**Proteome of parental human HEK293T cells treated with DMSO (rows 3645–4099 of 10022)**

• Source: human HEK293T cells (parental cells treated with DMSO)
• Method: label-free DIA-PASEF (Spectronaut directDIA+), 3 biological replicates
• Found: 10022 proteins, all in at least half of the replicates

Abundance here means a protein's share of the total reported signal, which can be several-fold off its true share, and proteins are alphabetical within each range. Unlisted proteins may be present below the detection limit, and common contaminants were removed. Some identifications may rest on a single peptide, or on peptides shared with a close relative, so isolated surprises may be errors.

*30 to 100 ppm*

| symbol | description |
| --- | --- |
| ABT1 | Activator of basal transcription 1 |
| ADAM9 | Disintegrin and metalloproteinase domain-containing protein 9 |
| AGBL1 | Cytosolic carboxypeptidase 4 |
| AGO3 | Protein argonaute-3 |
| AKAP17A | A-kinase anchor protein 17A |
| AKAP9 | A-kinase anchor protein 9 |
| AMBRA1 | Activating molecule in BECN1-regulated autophagy protein 1 |
| APP | Amyloid-beta precursor protein |
| ARG2 | Arginase-2, mitochondrial |
| BOD1 | Biorientation of chromosomes in cell division protein 1 |
| BUD23 | 18S rRNA (guanine-N(7))-methyltransferase |
| C11orf54 | Ester hydrolase C11orf54 |
| CAPN7 | Calpain-7 |
| CARNMT1 | Carnosine N-methyltransferase |
| CASP6 | Caspase-6 |
| CCDC117 | Coiled-coil domain-containing protein 117 |
| CCDC97 | Coiled-coil domain-containing protein 97 |
| CDC6 | Cell division control protein 6 homolog |
| CENPM | Centromere protein M |
| CHKA | Choline kinase alpha |
| CHUK | Inhibitor of nuclear factor kappa-B kinase subunit alpha |
| COG1 | Conserved oligomeric Golgi complex subunit 1 |
| COG7 | Conserved oligomeric Golgi complex subunit 7 |
| COMMD7 | COMM domain-containing protein 7 |
| CXorf38 | Uncharacterized protein CXorf38 |
| CYFIP2 | Cytoplasmic FMR1-interacting protein 2 |
| DAXX | Death domain-associated protein 6 |
| DNAJC3 | DnaJ homolog subfamily C member 3 |
| DVL2 | Segment polarity protein dishevelled homolog DVL-2 |
| EDRF1 | Erythroid differentiation-related factor 1 |
| EFR3A | Protein EFR3 homolog A |
| EIF4ENIF1 | Eukaryotic translation initiation factor 4E transporter |
| ELOVL1 | Very long chain fatty acid elongase 1 |
| ERBIN | Erbin |
| ERLIN1 | Erlin-1 |
| FAM120B | Constitutive coactivator of peroxisome proliferator-activated receptor gamma |
| FBXO30 | F-box only protein 30 |
| FIBP | Acidic fibroblast growth factor intracellular-binding protein |
| GGCX | Vitamin K-dependent gamma-carboxylase |
| GGPS1 | Geranylgeranyl pyrophosphate synthase |
| GIT1 | ARF GTPase-activating protein GIT1 |
| GNPAT | Dihydroxyacetone phosphate acyltransferase |
| GOLT1B | Vesicle transport protein GOT1B |
| GTPBP8 | GTP-binding protein 8 |
| HARS2 | Histidine--tRNA ligase, mitochondrial |
| HAUS5 | HAUS augmin-like complex subunit 5 |
| HECW2 | E3 ubiquitin-protein ligase HECW2 |
| HERC4 | Probable E3 ubiquitin-protein ligase HERC4 |
| HEXIM1 | Protein HEXIM1 |
| HLA-A | HLA class I histocompatibility antigen, A alpha chain |
| HSD17B7 | 3-keto-steroid reductase/17-beta-hydroxysteroid dehydrogenase 7 |
| HTATIP2 | Protein HTATIP2 |
| IMP4 | U3 small nucleolar ribonucleoprotein protein IMP4 |
| INA | Alpha-internexin |
| IRF2BPL | Probable E3 ubiquitin-protein ligase IRF2BPL |
| IRF3 | Interferon regulatory factor 3 |
| ISY1 | Pre-mRNA-splicing factor ISY1 homolog |
| ITGA5 | Integrin alpha-5 |
| KIF13B | Kinesin-like protein KIF13B |
| KIF21A | Kinesin-like protein KIF21A |
| L1RE1 | LINE-1 retrotransposable element ORF1 protein |
| LLGL1 | Lethal(2) giant larvae protein homolog 1 |
| LUZP1 | Leucine zipper protein 1 |
| MAP4K4 | Mitogen-activated protein kinase kinase kinase kinase 4 |
| MARCHF5 | E3 ubiquitin-protein ligase MARCHF5 |
| MARK3 | MAP/microtubule affinity-regulating kinase 3 |
| MEAK7 | MTOR-associated protein MEAK7 |
| MED18 | Mediator of RNA polymerase II transcription subunit 18 |
| MEN1 | Menin |
| MPHOSPH8 | M-phase phosphoprotein 8 |
| MT-ND2 | NADH-ubiquinone oxidoreductase chain 2 |
| MTHFS | 5-formyltetrahydrofolate cyclo-ligase |
| NADK2 | NAD kinase 2, mitochondrial |
| NKIRAS2 | NF-kappa-B inhibitor-interacting Ras-like protein 2 |
| NSMCE3 | Non-structural maintenance of chromosomes element 3 homolog |
| NSMCE4A | Non-structural maintenance of chromosomes element 4 homolog A |
| NUDT12 | NAD-capped RNA hydrolase NUDT12 |
| NUDT4B | Diphosphoinositol polyphosphate phosphohydrolase NUDT4B |
| NUF2 | Kinetochore protein Nuf2 |
| PACSIN3 | Protein kinase C and casein kinase substrate in neurons protein 3 |
| PANK1 | Pantothenate kinase 1 |
| PBX2 | Pre-B-cell leukemia transcription factor 2 |
| PEX3 | Peroxisomal biogenesis factor 3 |
| PHC2 | Polyhomeotic-like protein 2 |
| PI4K2A | Phosphatidylinositol 4-kinase type 2-alpha |
| PLA2G12A | Group XIIA secretory phospholipase A2 |
| POLE | DNA polymerase epsilon catalytic subunit A |
| POLR2I | DNA-directed RNA polymerase II subunit RPB9 |
| PRKD1 | Serine/threonine-protein kinase D1 |
| PROCR | Endothelial protein C receptor |
| PSEN1 | Presenilin-1 |
| PTGR3 | Prostaglandin reductase 3 |
| PTPN2 | Tyrosine-protein phosphatase non-receptor type 2 |
| PTPRF | Receptor-type tyrosine-protein phosphatase F |
| RAB6B | Ras-related protein Rab-6B |
| RABGAP1L | Rab GTPase-activating protein 1-like |
| RCC1L | RCC1-like G exchanging factor-like protein |
| RMND1 | Required for meiotic nuclear division protein 1 homolog |
| RNF113A | E3 ubiquitin-protein ligase RNF113A |
| RPF1 | Ribosome production factor 1 |
| RPL26L1 | Ribosomal protein uL24-like |
| RPRD2 | Regulation of nuclear pre-mRNA domain-containing protein 2 |
| SCLY | Selenocysteine lyase |
| SETD1A | Histone-lysine N-methyltransferase SETD1A |
| SH3BGRL3 | SH3 domain-binding glutamic acid-rich-like protein 3 |
| SHANK3 | SH3 and multiple ankyrin repeat domains protein 3 |
| SLC38A1 | Sodium-coupled neutral amino acid symporter 1 |
| SLC44A1 | Choline transporter-like protein 1 |
| SPATA2L | Spermatogenesis-associated protein 2-like protein |
| SPG21 | Maspardin |
| SPON1 | Spondin-1 |
| STK38 | Serine/threonine-protein kinase 38 |
| SURF2 | Surfeit locus protein 2 |
| SYNE1 | Nesprin-1 |
| TARBP2 | RISC-loading complex subunit TARBP2 |
| TBK1 | Serine/threonine-protein kinase TBK1 |
| THOC7 | THO complex subunit 7 |
| TMEM11 | Transmembrane protein 11, mitochondrial |
| TMEM192 | Transmembrane protein 192 |
| TRAPPC2L | Trafficking protein particle complex subunit 2-like protein |
| TRAPPC8 | Trafficking protein particle complex subunit 8 |
| TRIM26 | Tripartite motif-containing protein 26 |
| TRMT61A | tRNA (adenine(58)-N(1))-methyltransferase catalytic subunit TRMT61A |
| TRMU | Mitochondrial tRNA-specific 2-thiouridylase 1 |
| TSSC4 | U5 small nuclear ribonucleoprotein TSSC4 |
| TTC38 | Tetratricopeptide repeat protein 38 |
| TTI1 | TELO2-interacting protein 1 homolog |
| UBAC2 | Ubiquitin-associated domain-containing protein 2 |
| UBXN4 | UBX domain-containing protein 4 |
| UNC119B | Protein unc-119 homolog B |
| USF2 | Upstream stimulatory factor 2 |
| VIRMA | Protein virilizer homolog |
| VPS35L | VPS35 endosomal protein-sorting factor-like |
| VTI1B | Vesicle transport through interaction with t-SNAREs homolog 1B |
| WIPI2 | WD repeat domain phosphoinositide-interacting protein 2 |
| XIAP | E3 ubiquitin-protein ligase XIAP |
| XPO4 | Exportin-4 |
| XRCC4 | DNA repair protein XRCC4 |
| ZMYND8 | MYND-type zinc finger-containing chromatin reader ZMYND8 |
| ZNF512 | Zinc finger protein 512 |
| ZNHIT6 | Box C/D snoRNA protein 1 |

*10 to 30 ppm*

| symbol | protein |
| --- | --- |
| AACS | Acetoacetyl-CoA synthetase |
| AAK1 | AP2-associated protein kinase 1 |
| ABCB1 | ATP-dependent translocase ABCB1 |
| ABCC4 | ATP-binding cassette sub-family C member 4 |
| ACBD6 | Acyl-CoA-binding domain-containing protein 6 |
| AFF4 | AF4/FMR2 family member 4 |
| AGAP1 | Arf-GAP with GTPase, ANK repeat and PH domain-containing protein 1 |
| AGAP3 | Arf-GAP with GTPase, ANK repeat and PH domain-containing protein 3 |
| AKT2 | RAC-beta serine/threonine-protein kinase |
| ALDH1L2 | Mitochondrial 10-formyltetrahydrofolate dehydrogenase |
| ALDH4A1 | Delta-1-pyrroline-5-carboxylate dehydrogenase, mitochondrial |
| ALG1 | Chitobiosyldiphosphodolichol beta-mannosyltransferase |
| ANK3 | Ankyrin-3 |
| ANKMY2 | Ankyrin repeat and MYND domain-containing protein 2 |
| ANKRD28 | Serine/threonine-protein phosphatase 6 regulatory ankyrin repeat subunit A |
| ARF1 | ADP-ribosylation factor 1 |
| ARHGAP32 | Rho GTPase-activating protein 32 |
| ARHGEF12 | Rho guanine nucleotide exchange factor 12 |
| ARID2 | AT-rich interactive domain-containing protein 2 |
| ARMC9 | LisH domain-containing protein ARMC9 |
| ASPM | Abnormal spindle-like microcephaly-associated protein |
| ATP11C | Phospholipid-transporting ATPase IG |
| ATP2C1 | Calcium-transporting ATPase type 2C member 1 |
| ATR | Serine/threonine-protein kinase ATR |
| B2M | Beta-2-microglobulin |
| B3GAT3 | Galactosylgalactosylxylosylprotein 3-beta-glucuronosyltransferase 3 |
| BARGIN | Bargin |
| BAZ2A | Bromodomain adjacent to zinc finger domain protein 2A |
| BIN1 | Myc box-dependent-interacting protein 1 |
| BOLA3 | BolA-like protein 3 |
| BPGM | Bisphosphoglycerate mutase |
| C19orf53 | Leydig cell tumor 10 kDa protein homolog |
| CACHD1 | VWFA and cache domain-containing protein 1 |
| CAMK1 | Calcium/calmodulin-dependent protein kinase type 1 |
| CAMK2G | Calcium/calmodulin-dependent protein kinase type II subunit gamma |
| CBX8 | Chromobox protein homolog 8 |
| CCDC137 | Coiled-coil domain-containing protein 137 |
| CCDC93 | Coiled-coil domain-containing protein 93 |
| CD320 | CD320 antigen |
| CEP97 | Centrosomal protein of 97 kDa |
| CHM | Rab proteins geranylgeranyltransferase component A 1 |
| CHMP1B | Charged multivesicular body protein 1b |
| CHTF18 | Chromosome transmission fidelity protein 18 homolog |
| CIZ1 | Cip1-interacting zinc finger protein |
| CKS2 | Cyclin-dependent kinases regulatory subunit 2 |
| CLCN7 | H(+)/Cl(-) exchange transporter 7 |
| CLP1 | Polyribonucleotide 5'-hydroxyl-kinase Clp1 |
| CNNM3 | Metal transporter CNNM3 |
| CNOT6 | CCR4-NOT transcription complex subunit 6 |
| CNOT8 | CCR4-NOT transcription complex subunit 8 |
| CNPY3 | Protein canopy homolog 3 |
| COG2 | Conserved oligomeric Golgi complex subunit 2 |
| COX20 | Cytochrome c oxidase assembly protein COX20, mitochondrial |
| COX6A1 | Cytochrome c oxidase subunit 6A1, mitochondrial |
| COX6B1 | Cytochrome c oxidase subunit 6B1 |
| CRLF3 | Cytokine receptor-like factor 3 |
| CRYGD | Gamma-crystallin D |
| CTDP1 | RNA polymerase II subunit A C-terminal domain phosphatase |
| CTTNBP2NL | CTTNBP2 N-terminal-like protein |
| DCAF16 | DDB1- and CUL4-associated factor 16 |
| DCTN6 | Dynactin subunit 6 |
| DDA1 | DET1- and DDB1-associated protein 1 |
| DDAH2 | Putative hydrolase DDAH2 |
| DDX55 | ATP-dependent RNA helicase DDX55 |
| DDX59 | Probable ATP-dependent RNA helicase DDX59 |
| DENND10 | DENN domain-containing protein 10 |
| DENND4C | DENN domain-containing protein 4C |
| DERPC | Decreased expression in renal and prostate cancer protein |
| DHRS7B | Dehydrogenase/reductase SDR family member 7B |
| DIP2B | Disco-interacting protein 2 homolog B |
| DNAJB4 | DnaJ homolog subfamily B member 4 |
| DNAJC19 | Mitochondrial import inner membrane translocase subunit TIM14 |
| DOCK11 | Dedicator of cytokinesis protein 11 |
| DOT1L | Histone-lysine N-methyltransferase, H3 lysine-79 specific |
| DSC2 | Desmocollin-2 |
| DST | Dystonin |
| DTL | Denticleless protein homolog |
| ECSIT | Evolutionarily conserved signaling intermediate in Toll pathway, mitochondrial |
| ELOA | Elongin-A |
| EMC8 | ER membrane protein complex subunit 8 |
| EML1 | Echinoderm microtubule-associated protein-like 1 |
| ENDOG | Endonuclease G, mitochondrial |
| ENSEMBL:ENSBTAP00000034412 | taurus) similar to C4b-binding protein alpha chain |
| EP300 | Histone acetyltransferase p300 |
| ERCC4 | DNA repair endonuclease XPF |
| ERI3 | ERI1 exoribonuclease 3 |
| ESS2 | Splicing factor ESS-2 homolog |
| ETHE1 | Persulfide dioxygenase ETHE1, mitochondrial |
| EXOC1 | Exocyst complex component 1 |
| F11R | Junctional adhesion molecule A |
| FBXO3 | F-box only protein 3 |
| FBXW11 | F-box/WD repeat-containing protein 11 |
| FHIT | Bis(5'-adenosyl)-triphosphatase |
| FHL2 | Four and a half LIM domains protein 2 |
| FITM2 | Acyl-coenzyme A diphosphatase FITM2 |
| FLVCR1 | Choline/ethanolamine transporter FLVCR1 |
| FLYWCH2 | FLYWCH family member 2 |
| FOCAD | Focadhesin |
| FOXK2 | Forkhead box protein K2 |
| FOXRED1 | FAD-dependent oxidoreductase domain-containing protein 1 |
| FRYL | Protein furry homolog-like |
| FSAF1 | 40S small subunit processome assembly factor 1 |
| GALNT7 | N-acetylgalactosaminyltransferase 7 |
| GATB | Glutamyl-tRNA(Gln) amidotransferase subunit B, mitochondrial |
| GBE1 | 1,4-alpha-glucan-branching enzyme |
| GCC2 | GRIP and coiled-coil domain-containing protein 2 |
| GLCCI1 | Glucocorticoid-induced transcript 1 protein |
| GLG1 | Golgi apparatus protein 1 |
| GOLGA3 | Golgin subfamily A member 3 |
| H2BK1 | Histone H2B type 2-K1 |
| HACD2 | Very-long-chain (3R)-3-hydroxyacyl-CoA dehydratase 2 |
| HAUS4 | HAUS augmin-like complex subunit 4 |
| HEATR5B | HEAT repeat-containing protein 5B |
| HINT3 | Adenosine 5'-monophosphoramidase HINT3 |
| HIP1R | Huntingtin-interacting protein 1-related protein |
| HIRA | Protein HIRA |
| HOOK3 | Protein Hook homolog 3 |
| HPCAL1 | Hippocalcin-like protein 1 |
| HS1BP3 | HCLS1-binding protein 3 |
| HYPK | Huntingtin-interacting protein K |
| IFT56 | Intraflagellar transport protein 56 |
| INTS10 | Integrator complex subunit 10 |
| INTS2 | Integrator complex subunit 2 |
| INTS4 | Integrator complex subunit 4 |
| INTS9 | Integrator complex subunit 9 |
| IP6K1 | Inositol hexakisphosphate kinase 1 |
| ISCA1 | Iron-sulfur cluster assembly 1 homolog, mitochondrial |
| ISCA2 | Iron-sulfur cluster assembly 2 homolog, mitochondrial |
| ISOC2 | Isochorismatase domain-containing protein 2 |
| ITCH | E3 ubiquitin-protein ligase Itchy homolog |
| IVNS1ABP | Influenza virus NS1A-binding protein |
| JAGN1 | Protein jagunal homolog 1 |
| JTB | Protein JTB |
| KAT7 | Histone acetyltransferase KAT7 |
| KDM4A | Lysine-specific demethylase 4A |
| KDM6A | Lysine-specific demethylase 6A |
| KIAA1143 | Uncharacterized protein KIAA1143 |
| KIF14 | Kinesin-like protein KIF14 |
| KLHL9 | Kelch-like protein 9 |
| KRAS | GTPase KRas |
| L2HGDH | L-2-hydroxyglutarate dehydrogenase, mitochondrial |
| LAMTOR4 | Ragulator complex protein LAMTOR4 |
| LGALSL | Galectin-related protein |
| LIMD1 | LIM domain-containing protein 1 |
| LRCH2 | Leucine-rich repeat and calponin homology domain-containing protein 2 |
| LRRC41 | Leucine-rich repeat-containing protein 41 |
| LXN | Latexin |
| LYN | Tyrosine-protein kinase Lyn |
| MAD1L1 | Mitotic spindle assembly checkpoint protein MAD1 |
| MALT1 | Mucosa-associated lymphoid tissue lymphoma translocation protein 1 |
| MAN1A1 | Mannosyl-oligosaccharide 1,2-alpha-mannosidase IA |
| MAN2B1 | Lysosomal alpha-mannosidase |
| MAP2K3 | Dual specificity mitogen-activated protein kinase kinase 3 |
| MAP2K7 | Dual specificity mitogen-activated protein kinase kinase 7 |
| MAP3K7 | Mitogen-activated protein kinase kinase kinase 7 |
| MECP2 | Methyl-CpG-binding protein 2 |
| MED17 | Mediator of RNA polymerase II transcription subunit 17 |
| MED25 | Mediator of RNA polymerase II transcription subunit 25 |
| METTL16 | RNA N(6)-adenosine-methyltransferase METTL16 |
| MFN2 | Mitofusin-2 |
| MICALL1 | MICAL-like protein 1 |
| MIOS | GATOR2 complex protein MIOS |
| MMACHC | Cyanocobalamin reductase / alkylcobalamin dealkylase |
| MMADHC | Cobalamin trafficking protein CblD |
| MOCS2 | Molybdopterin synthase catalytic subunit |
| MOSPD2 | Motile sperm domain-containing protein 2 |
| MRPL33 | Large ribosomal subunit protein bL33m |
| MRPL34 | Large ribosomal subunit protein bL34m |
| MRPS12 | Small ribosomal subunit protein uS12m |
| MRPS14 | Small ribosomal subunit protein uS14m |
| MTG1 | Mitochondrial ribosome-associated GTPase 1 |
| MTIF2 | Translation initiation factor IF-2, mitochondrial |
| MYO9B | Unconventional myosin-IXb |
| NDUFAF1 | Complex I intermediate-associated protein 30, mitochondrial |
| NDUFB11 | NADH dehydrogenase [ubiquinone] 1 beta subcomplex subunit 11, mitochondrial |
| NFYB | Nuclear transcription factor Y subunit beta |
| NGDN | Neuroguidin |
| NHERF2 | Na(+)/H(+) exchange regulatory cofactor NHE-RF2 |
| NOTCH2 | Neurogenic locus notch homolog protein 2 |
| NR2F2 | COUP transcription factor 2 |
| NSMCE1 | Non-structural maintenance of chromosomes element 1 homolog |
| NSMCE2 | E3 SUMO-protein ligase NSE2 |
| NSUN6 | tRNA (cytosine(72)-C(5))-methyltransferase NSUN6 |
| NT5DC3 | 5'-nucleotidase domain-containing protein 3 |
| NUP42 | Nucleoporin NUP42 |
| OBI1 | ORC ubiquitin ligase 1 |
| ORMDL2 | ORM1-like protein 2 |
| OXR1 | Oxidation resistance protein 1 |
| PAK1 | Serine/threonine-protein kinase PAK 1 |
| PANK4 | 4'-phosphopantetheine phosphatase |
| PAPOLG | Poly(A) polymerase gamma |
| PAPSS2 | Bifunctional 3'-phosphoadenosine 5'-phosphosulfate synthase 2 |
| PCCB | Propionyl-CoA carboxylase beta chain, mitochondrial |
| PDCL | Phosducin-like protein |
| PGK2 | Phosphoglycerate kinase 2 |
| PHF14 | PHD finger protein 14 |
| PHF23 | PHD finger protein 23 |
| PI4KA | Phosphatidylinositol 4-kinase alpha |
| PIAS2 | E3 SUMO-protein ligase PIAS2 |
| PIGK | GPI-anchor transamidase |
| PLCB3 | 1-phosphatidylinositol 4,5-bisphosphate phosphodiesterase beta-3 |
| PLXNB2 | Plexin-B2 |
| PNKD | Probable thioesterase PNKD |
| POGK | Pogo transposable element with KRAB domain |
| POLR1E | DNA-directed RNA polymerase I subunit RPA49 |
| POLR2K | DNA-directed RNA polymerases I, II, and III subunit RPABC4 |
| POLR3G | DNA-directed RNA polymerase III subunit RPC7 |
| POLR3K | DNA-directed RNA polymerase III subunit RPC10 |
| PPP4R1 | Serine/threonine-protein phosphatase 4 regulatory subunit 1 |
| PRKAA1 | 5'-AMP-activated protein kinase catalytic subunit alpha-1 |
| PRTFDC1 | Phosphoribosyltransferase domain-containing protein 1 |
| PRUNE1 | Exopolyphosphatase PRUNE1 |
| PTPRD | Receptor-type tyrosine-protein phosphatase delta |
| PUM2 | Pumilio homolog 2 |
| PXMP2 | Peroxisomal membrane protein 2 |
| RAB12 | Ras-related protein Rab-12 |
| RAB31 | Ras-related protein Rab-31 |
| RABGAP1 | Rab GTPase-activating protein 1 |
| RAD51AP1 | RAD51-associated protein 1 |
| RALGAPA2 | Ral GTPase-activating protein subunit alpha-2 |
| RALGAPB | Ral GTPase-activating protein subunit beta |
| RAMAC | RNA guanine-N7 methyltransferase activating subunit |
| RAMACL | RNA guanine-N7 methyltransferase-activating subunit-like protein |
| RANBP10 | Ran-binding protein 10 |
| RB1 | Retinoblastoma-associated protein |
| RBM19 | Probable RNA-binding protein 19 |
| RBM6 | RNA-binding protein 6 |
| RBMX2 | RNA-binding motif protein, X-linked 2 |
| REXO4 | RNA exonuclease 4 |
| RPAP1 | RNA polymerase II-associated protein 1 |
| RPAP2 | Putative RNA polymerase II subunit B1 CTD phosphatase RPAP2 |
| RPTOR | Regulatory-associated protein of mTOR |
| RRAS2 | Ras-related protein R-Ras2 |
| RRN3 | RNA polymerase I-specific transcription initiation factor RRN3 |
| RRP36 | Ribosomal RNA processing protein 36 homolog |
| RUFY2 | RUN and FYVE domain-containing protein 2 |
| SAMD4B | Protein Smaug homolog 2 |
| SASS6 | Spindle assembly abnormal protein 6 homolog |
| SCAF1 | Splicing factor, arginine/serine-rich 19 |
| SDE2 | Splicing regulator SDE2 |
| SERPINB8 | Serpin B8 |
| SF3B5 | Splicing factor 3B subunit 5 |
| SGF29 | SAGA-associated factor 29 |
| SH2B1 | SH2B adapter protein 1 |
| SLC25A20 | Mitochondrial carnitine/acylcarnitine carrier protein |
| SLC35A4 | SLC35A4 upstream open reading frame protein |
| SLC37A4 | Glucose-6-phosphate exchanger SLC37A4 |
| SLC39A10 | Zinc transporter ZIP10 |
| SMAD4 | Mothers against decapentaplegic homolog 4 |
| SMARCAD1 | SWI/SNF-related matrix-associated actin-dependent regulator of chromatin subfamily A containing DEAD/H box 1 |
| SMARCD3 | SWI/SNF-related matrix-associated actin-dependent regulator of chromatin subfamily D member 3 |
| SMC5 | Structural maintenance of chromosomes protein 5 |
| SMG8 | Nonsense-mediated mRNA decay factor SMG8 |
| SPIN1 | Spindlin-1 |
| SPRYD7 | SPRY domain-containing protein 7 |
| STK11IP | Serine/threonine-protein kinase 11-interacting protein |
| STX8 | Syntaxin-8 |
| STXBP1 | Syntaxin-binding protein 1 |
| STXBP2 | Syntaxin-binding protein 2 |
| STXBP4 | Syntaxin-binding protein 4 |
| STXBP6 | Syntaxin-binding protein 6 |
| SUDS3 | Sin3 histone deacetylase corepressor complex component SDS3 |
| SWAP70 | Switch-associated protein 70 |
| SZRD1 | SUZ RNA-binding domain-containing |
| TACC1 | Transforming acidic coiled-coil-containing protein 1 |
| TAF5 | Transcription initiation factor TFIID subunit 5 |
| TAF6L | TAF6-like RNA polymerase II p300/CBP-associated factor-associated factor 65 kDa subunit 6L |
| TAMM41 | Phosphatidate cytidylyltransferase, mitochondrial |
| TBC1D23 | TBC1 domain family member 23 |
| TBPL1 | TATA box-binding protein-like 1 |
| THAP11 | THAP domain-containing protein 11 |
| TIMM22 | Mitochondrial import inner membrane translocase subunit Tim22 |
| TIMM29 | Mitochondrial import inner membrane translocase subunit Tim29 |
| TMEM106B | Transmembrane protein 106B |
| TMEM123 | Porimin |
| TMEM161A | Transmembrane protein 161A |
| TMEM177 | Transmembrane protein 177 |
| TMEM209 | Transmembrane protein 209 |
| TOLLIP | Toll-interacting protein |
| TOMM22 | Mitochondrial import receptor subunit TOM22 homolog |
| TOMM7 | Mitochondrial import receptor subunit TOM7 homolog |
| TOP3B | DNA topoisomerase 3-beta-1 |
| TOR1A | Torsin-1A |
| TOR3A | Torsin-3A |
| TRAFD1 | TRAF-type zinc finger domain-containing protein 1 |
| TRIP10 | Cdc42-interacting protein 4 |
| TSC2 | Tuberin |
| TSC22D2 | TSC22 domain family protein 2 |
| TSPAN3 | Tetraspanin-3 |
| TTC19 | Tetratricopeptide repeat protein 19, mitochondrial |
| TTC5 | Tetratricopeptide repeat protein 5 |
| UNC119 | Protein unc-119 homolog A |
| UPF2 | Regulator of nonsense transcripts 2 |
| UQCC5 | Ubiquinol-cytochrome c reductase complex assembly factor 5 |
| UQCR11 | Cytochrome b-c1 complex subunit 10 |
| URI1 | Unconventional prefoldin RPB5 interactor 1 |
| USP11 | Ubiquitin carboxyl-terminal hydrolase 11 |
| USP33 | Ubiquitin carboxyl-terminal hydrolase 33 |
| VAMP3 | Vesicle-associated membrane protein 3 |
| VPS13C | Intermembrane lipid transfer protein VPS13C |
| WASHC3 | WASH complex subunit 3 |
| WASL | Actin nucleation-promoting factor WASL |
| WDR11 | WD repeat-containing protein 11 |
| WDR55 | WD repeat-containing protein 55 |
| WDR91 | WD repeat-containing protein 91 |
| WLS | Protein wntless homolog |
| WRAP53 | Telomerase Cajal body protein 1 |
| XPC | DNA repair protein complementing XP-C cells |
| YIPF4 | Protein YIPF4 |
| YY1 | Transcriptional repressor protein YY1 |
| ZC3H18 | Zinc finger CCCH domain-containing protein 18 |
| ZFPL1 | Zinc finger protein-like 1 |
| ZNF281 | Zinc finger protein 281 |
| ZNF318 | Zinc finger protein 318 |